MAP2K2, Dual specificity mitogen-activated protein kinase kinase 2, Homo sapiens (entries 1 to 244 of 978)

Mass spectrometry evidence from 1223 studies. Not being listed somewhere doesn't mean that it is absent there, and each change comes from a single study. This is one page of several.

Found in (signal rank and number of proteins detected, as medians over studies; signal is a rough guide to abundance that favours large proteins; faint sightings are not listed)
blood | rank 290 of 3400 (1 study)
HFFF2 cells (Homo sapiens with Human betaherpesvirus 5) | rank 520 of 6800 (1 study)
NCI-H1975 cells | rank 470 of 5500 (2 studies, 410 to 530)
MEL202 R625G-DEG cells | rank 620 of 7900 (1 study)
KCNR cells | rank 670 of 8700 (1 study)
HFFF2 cells | rank 590 of 6700 (1 study)
MRC-5 cells (Homo sapiens with Simian adenovirus Y25 with Severe acute respiratory syndrome coronavirus 2) | rank 560 of 5900 (1 study)
urothelial cells (Homo sapiens with BK polyomavirus) | rank 640 of 7500 (1 study)
reticulocytes | rank 260 of 1200 (1 study)
MAST109 cells | rank 700 of 8700 (1 study)
Mast97 cells | rank 720 of 8700 (1 study)
GSC456 glioblastoma stem cells | rank 660 of 7000 (1 study)
urothelial cells | rank 690 of 7500 (1 study)
2-cell embryo | rank 630 of 6100 (1 study)
renal proximal tubular epithelial cells (Homo sapiens with BK polyomavirus) | rank 720 of 7500 (1 study)
pancreatic cancer cells | rank 710 of 7000 (2 studies, 400 to 1000)
NCI-H929 cells | rank 790 of 8500 (1 study)
T2 cells | rank 590 of 4700 (1 study)
Ewing sarcoma cells | rank 760 of 7300 (1 study)
PNT1A cells | rank 680 of 5300 (1 study)
prostate cancer cells | rank 920 of 9600 (1 study)
UPMM3 cells | rank 530 of 3200 (1 study)
UPMM2 cells | rank 510 of 3000 (1 study)
renal proximal tubular epithelial cells | rank 820 of 7500 (1 study)
TT cells | rank 860 of 8100 (1 study)
JJN-3 cells | rank 880 of 8400 (1 study)
COR-L24 cells | rank 890 of 8500 (1 study)
myoblasts (Homo sapiens with Zika virus) | rank 560 of 3300 (1 study)
BJ fibroblasts | rank 500 of 2500 (1 study)
articular chondrocytes | rank 850 of 7200 (1 study)
anterior lens capsule | rank 740 of 5500 (1 study)
fibroblasts (Homo sapiens with human cytomegalovirus) | rank 820 of 6600 (1 study)
lymphoma cell lines | rank 970 of 9100 (1 study)
dental pulp stem cells | rank 670 of 4400 (1 study)
KM12C cells | rank 840 of 6800 (1 study)
A549 cells (Homo sapiens with Simian adenovirus Y25 with Severe acute respiratory syndrome coronavirus 2) | rank 820 of 6400 (1 study)
A549-ACE2 cells (Homo sapiens with Severe acute respiratory syndrome-related coronavirus) | rank 780 of 5700 (1 study)
NCI-H838 cells | rank 580 of 3100 (1 study)
synovial fibroblasts | rank 810 of 6000 (1 study)
iPSC-derived midbrain progenitor cells | rank 860 of 6700 (1 study)
NCI-H660 cells | rank 1000 of 9500 (1 study)
MIA PaCa-2 cells | rank 790 of 5600 (10 studies, middle half 670 to 1200)
occipital cortex | rank 660 of 3800 (1 study)
differentiated neural progenitor cells | rank 820 of 5900 (1 study)
parietal cortex | rank 650 of 3700 (1 study)
KARPAS-45 cells | rank 620 of 3400 (1 study)
HFFF-TERT fibroblasts (Homo sapiens with human cytomegalovirus) | rank 810 of 5800 (1 study)
dermal microvascular endothelial cells | rank 880 of 6700 (2 studies, 810 to 940)
A549 cells (Homo sapiens with Influenza B virus) | rank 790 of 5300 (1 study)
JeKo-1 cells | rank 810 of 5500 (1 study)
LN-229 cells | rank 360 of 1100 (1 study)
HCC1937 cells | rank 700 of 4100 (1 study)
naive T cells | rank 810 of 5400 (1 study)
H4 neuroglioma cells | rank 660 of 3500 (1 study)
WM239A cells | rank 940 of 7200 (1 study)
HFF-1 cells (Homo sapiens with Monkeypox virus) | rank 620 of 3000 (1 study)
sperm | rank 750 of 4500 (6 studies, 430 to 1700)
GP2d cells | rank 880 of 6200 (1 study)
OCI-Ly1 cells | rank 1000 of 7900 (1 study)
SK-N-BE(2) cells (Homo sapiens with Human alphaherpesvirus 3) | rank 850 of 5600 (1 study)
SKOV3-IP1 cells | rank 900 of 6300 (1 study)
H1299 cells | rank 980 of 7300 (3 studies, 820 to 1500)
hTERT RPE-1 cells | rank 970 of 7100 (3 studies, 700 to 1100)
epithelial cells | rank 620 of 2900 (1 study)
SK-N-BE(2) cells | rank 940 of 6600 (2 studies, 910 to 970)
WI-38 cells | rank 580 of 2500 (1 study)
ALL-SIL cells | rank 680 of 3300 (1 study)
mammary epithelial and breast cancer cell lines | rank 780 of 4300 (1 study)
HSB-2 cells | rank 690 of 3300 (1 study)
germinal vesicle oocytes | rank 930 of 6000 (1 study)
intestinal epithelial cell monolayers | rank 900 of 5500 (1 study)
P12-ICHIKAWA cells | rank 700 of 3300 (1 study)
92-1 cells | rank 660 of 2900 (1 study)
KM12L4a cells | rank 920 of 5600 (1 study)
fibroblasts (Homo sapiens with Murine respirovirus) | rank 1100 of 7300 (1 study)
KM12SM cells | rank 1000 of 6700 (1 study)
WaGa cells (Homo sapiens with Merkel cell polyomavirus) | rank 800 of 4200 (1 study)
BT40 cells | rank 850 of 4600 (1 study)
temporal lobe | rank 770 of 3800 (1 study)
microglia | rank 1100 of 7200 (1 study)
cancer cell lines | rank 1100 of 6900 (2 studies, 820 to 1300)
WM-266-4 cells | rank 630 of 2500 (1 study)
OVCAR-8 cells | rank 980 of 6000 (3 studies, 800 to 3100)
MDA-MB-415 cells | rank 810 of 4000 (1 study)
LX-2 cells | rank 1100 of 7300 (2 studies, 870 to 1300)
brain organoids (Homo sapiens with Oropouche virus) | rank 940 of 5200 (1 study)
endothelial cells | rank 850 of 4300 (1 study)
iPSC-derived myoblasts | rank 980 of 5700 (1 study)
memory T cells | rank 970 of 5500 (1 study)
SK-MEL-147 cells | rank 1200 of 8000 (1 study)
substantia nigra | rank 910 of 4800 (3 studies, 810 to 1200)
kidney tubular epithelial cells | rank 1300 of 9200 (1 study)
OPM-2 cells | rank 1200 of 8100 (1 study)
VCaP cells | rank 1100 of 7100 (1 study)
iPSC-derived dopaminergic neurons | rank 1200 of 8800 (1 study)
UM-UC-3 cells | rank 850 of 4100 (2 studies, 730 to 980)
lentoid bodies | rank 1200 of 8700 (1 study)
SK-MEL-28 cells | rank 1100 of 7000 (2 studies, 960 to 1300)
SK-MEL-239 cells | rank 920 of 4700 (1 study)
RPE1 cells | rank 830 of 3800 (4 studies, 540 to 2100)
HFFF-TERT fibroblasts | rank 1100 of 6900 (2 studies, 960 to 1300)
HCCLM3 cells | rank 1000 of 5800 (1 study)
neutrophils | rank 740 of 3000 (4 studies, 670 to 860)
PeTa cells | rank 830 of 3700 (1 study)
HBEC3-KT cells | rank 930 of 4600 (1 study)
CD8+ CAR-T cells | rank 1100 of 6400 (1 study)
SW1990 cells | rank 1200 of 7000 (1 study)
OECM-1 cells | rank 1100 of 6700 (1 study)
bone marrow reticulocytes | rank 580 of 1700 (1 study)
SQ20B cells | rank 790 of 3200 (1 study)
22Rv1 cells | rank 1000 of 5200 (7 studies, 970 to 2500)
iPSC-derived neuronal cells | rank 1200 of 7600 (1 study)
cultured cancer cells | rank 1300 of 8300 (1 study)
circulating osteoprogenitor cells | rank 750 of 2900 (1 study)
midbrain organoids | rank 930 of 4400 (2 studies, 780 to 1100)
GAMG cells | rank 1200 of 7000 (2 studies, 900 to 1500)
CCRF-CEM cells | rank 850 of 3600 (1 study)
U251 cells | rank 1000 of 5400 (3 studies, 920 to 3200)
bronchial epithelial cells | rank 1000 of 5500 (1 study)
HFFF-TERT fibroblasts (Homo sapiens with Vaccinia virus) | rank 1200 of 6900 (2 studies, 1100 to 1300)
LP-1 cells | rank 1300 of 8100 (1 study)
IMR-90 cells | rank 1200 of 7500 (1 study)
BLM cells | rank 1300 of 7700 (1 study)
PL45 cells | rank 710 of 2500 (1 study)
UPMD2 cells | rank 810 of 3200 (1 study)
Jurkat cells | rank 1100 of 5600 (17 studies, middle half 940 to 1500)
OSU-CLL cells | rank 420 of 840 (1 study)
type 2 skeletal muscle fibers | rank 630 of 1900 (1 study)
SUM159PT cells | rank 1100 of 5600 (5 studies, 880 to 2300)
MV4-11 cells | rank 1200 of 6300 (6 studies, 720 to 1900)
cortical organoids | rank 1000 of 4900 (4 studies, 740 to 1300)
iPSC-derived cortical neurons | rank 1100 of 5500 (2 studies, 530 to 1600)
OV81.2 cells | rank 1300 of 7200 (1 study)
SW480 and SW620 cells | rank 900 of 3700 (1 study)
colon cancer cells | rank 1200 of 6100 (1 study)
SNU-387 cells | rank 1200 of 6300 (2 studies, 1100 to 1300)
bronchial epithelial cells (Homo sapiens with Severe acute respiratory syndrome coronavirus 2) | rank 1100 of 5400 (1 study)
MD55A3 cells | rank 1300 of 7700 (1 study)
MDA-MB-468 cells | rank 1100 of 5600 (5 studies, 960 to 2700)
peripheral blood mononuclear cells | rank 1200 of 5900 (5 studies, 670 to 1400)
MOLT-16 cells | rank 870 of 3400 (1 study)
olfactory bulb | rank 830 of 3000 (2 studies, 540 to 1100)
brain | rank 1000 of 4500 (4 studies, 740 to 1500)
conventional CD4+ T cells | rank 820 of 3000 (1 study)
JSQ-3 cells | rank 860 of 3300 (1 study)
glioma stem cells | rank 1400 of 8500 (2 studies, 1200 to 1600)
cultured breast cell line | rank 1300 of 6900 (1 study)
BJ-5ta cells | rank 1200 of 6400 (1 study)
cerebral organoids | rank 1200 of 5700 (8 studies, middle half 960 to 1700)
mesenchymal stem cells | rank 1200 of 6300 (3 studies, 1100 to 2900)
bronchial epithelial cells (Homo sapiens with Severe acute respiratory syndrome-related coronavirus) | rank 1100 of 5400 (1 study)
Mono-Mac-6 cells | rank 1200 of 6000 (1 study)
nasal epithelium ALI culture (Homo sapiens with Severe acute respiratory syndrome coronavirus 2) | rank 1000 of 4300 (1 study)
MDA-MB-231 cells | rank 1100 of 4700 (35 studies, middle half 860 to 1600)
SCC61 cells | rank 890 of 3300 (1 study)
jejunal mucosa | rank 1200 of 6400 (1 study)
WPMY-1 cells | rank 860 of 3100 (1 study)
LNCaP AI cells | rank 1300 of 6700 (1 study)
iPSC-derived neural cells | rank 1400 of 8300 (1 study)
organotypic epidermis | rank 1300 of 6700 (1 study)
MRC-5 cells | rank 1100 of 4700 (2 studies, 590 to 1600)
iPSC-derived astrocytes (Homo sapiens with JC polyomavirus) | rank 1400 of 7600 (1 study)
PEER cells | rank 920 of 3400 (1 study)
nasal epithelium ALI culture | rank 1000 of 4300 (1 study)
AsPC-1 cells | rank 1000 of 4000 (3 studies, 980 to 1200)
A431/CCKBR cells | rank 940 of 3500 (1 study)
THP-1 macrophages | rank 1100 of 4900 (7 studies, 850 to 3400)
gingival fibroblasts (Homo sapiens with Human alphaherpesvirus 1) | rank 1100 of 5200 (1 study)
MM6 cells | rank 1200 of 5900 (1 study)
cerebellum | rank 980 of 3700 (5 studies, 700 to 1200)
tear fluid | rank 890 of 3100 (4 studies, 720 to 1300)
white matter | rank 900 of 3100 (4 studies, 520 to 2000)
MelJuSo cells | rank 1300 of 6700 (1 study)
KG-1a cells | rank 1200 of 6000 (1 study)
hESC-derived organoids | rank 1400 of 7200 (1 study)
TEX cells | rank 1300 of 6800 (1 study)
RCC4 cells | rank 1300 of 6300 (1 study)
SNU-475 cells | rank 520 of 1000 (1 study)
neural stem cell spheroids | rank 840 of 2600 (1 study)
SUP-T1 cells | rank 910 of 3100 (1 study)
bone marrow plasma cells | rank 1100 of 4900 (2 studies, 750 to 1500)
jejunal enterocytes | rank 1300 of 6200 (1 study)
NT2-D1 cells | rank 1100 of 4800 (1 study)
retinal pigment epithelium | rank 1400 of 7100 (1 study)
HFFF-TERT fibroblasts (Homo sapiens with Human betaherpesvirus 5) | rank 1400 of 7000 (2 studies, 890 to 1800)
monocyte-derived dendritic cells | rank 750 of 2100 (1 study)
LOUCY cells | rank 990 of 3600 (1 study)
HEK293T cells | rank 1200 of 5400 (42 studies, middle half 950 to 1800)
pluripotent stem cell-derived neurons | rank 1000 of 4100 (1 study)
BT-549 cells | rank 1400 of 7000 (3 studies, 1200 to 1600)
ovarian clear cell carcinoma cells | rank 1300 of 6100 (1 study)
Merkel cell carcinoma xenograft tumor (Homo sapiens with Mus musculus) | rank 1700 of 11000 (1 study)
EOL-1 cells | rank 1300 of 5900 (1 study)
adrenal gland | rank 1400 of 6900 (2 studies, 480 to 2300)
blastocyst | rank 1300 of 5800 (1 study)
D283 Med cells | rank 1600 of 9600 (1 study)
LM2 cells | rank 1400 of 7400 (1 study)
SW1463 cells | rank 1600 of 8600 (1 study)
iPSC-derived cardioids | rank 1100 of 4600 (1 study)
testis | rank 1300 of 5700 (1 study)
HFF-1 cells (Homo sapiens with Human betaherpesvirus 5) | rank 1200 of 5100 (1 study)
premotor cortex | rank 1000 of 3700 (1 study)
ARPE-19 cells | rank 1400 of 6600 (2 studies, 820 to 1900)
HPB-ALL cells | rank 960 of 3200 (1 study)
A549 cells (Homo sapiens with Severe acute respiratory syndrome coronavirus 2) | rank 1100 of 4100 (4 studies, 490 to 1300)
right atrium | rank 1200 of 5200 (2 studies, 960 to 1500)
K562 cells | rank 1300 of 6100 (21 studies, middle half 1100 to 1800)
NALM-6 cells | rank 1500 of 8100 (1 study)
trophoblast stem cells | rank 1200 of 5200 (2 studies, 760 to 1700)
high-grade glioma | rank 1200 of 4600 (1 study)
heart left ventricle | rank 1400 of 6800 (2 studies, 1200 to 1600)
fibroblasts | rank 1400 of 6800 (5 studies, 940 to 2400)
1321N1 cells | rank 1800 of 11000 (1 study)
MFM223 and MDA-MB-231 cells | rank 1400 of 6900 (1 study)
RD cells (Homo sapiens with Enterovirus A71) | rank 880 of 2600 (1 study)
HEK293 Flp-In cells | rank 1600 of 8400 (1 study)
SNU-423 cells | rank 1400 of 6600 (1 study)
Ewing sarcoma xenograft tumors (Homo sapiens with Mus musculus) | rank 1300 of 5600 (1 study)
HK-2 cells (Homo sapiens with Severe acute respiratory syndrome coronavirus 2) | rank 1100 of 4300 (1 study)
MKL-1 cells (Homo sapiens with Merkel cell polyomavirus) | rank 1100 of 3900 (1 study)
jejunal enteroids | rank 1400 of 6700 (1 study)
brainstem organoids | rank 960 of 3000 (1 study)
Huh1 cells | rank 1300 of 5900 (2 studies, 1300 to 1400)
hematopoietic stem cells | rank 1000 of 3500 (1 study)
hepatic progenitor cells | rank 1000 of 3400 (1 study)
type 1 skeletal muscle fibers | rank 770 of 1900 (1 study)
blood neutrophils | rank 1100 of 4000 (7 studies, 240 to 1900)
regulatory T cells | rank 980 of 3100 (1 study)
2102Ep cells | rank 1000 of 3200 (1 study)
LM3 cells | rank 1300 of 5300 (1 study)
MM.1S cells | rank 1300 of 5400 (7 studies, 860 to 2100)
HPDE cells | rank 900 of 2500 (1 study)
pancreatic tumor | rank 1300 of 5100 (4 studies, 1100 to 3400)
SUIT-2 cells | rank 890 of 2500 (1 study)
valve interstitial cells | rank 1600 of 7600 (1 study)
oocytes | rank 780 of 1900 (1 study)
RPTEC/TERT1 cells | rank 1000 of 3300 (2 studies, 920 to 1100)
esophagus | rank 1400 of 5800 (3 studies, 1200 to 2400)
HMy2.C1R cells | rank 1600 of 7700 (1 study)
SH-SY5Y cells | rank 1600 of 7500 (13 studies, middle half 1400 to 1900)
pancreatic ductal adenocarcinoma xenograft (Homo sapiens with Mus musculus) | rank 950 of 2800 (1 study)
enteroids | rank 1400 of 6300 (1 study)
Panc 10.05 cells | rank 1300 of 5500 (1 study)
granulosa cells | rank 1100 of 4000 (4 studies, 640 to 1600)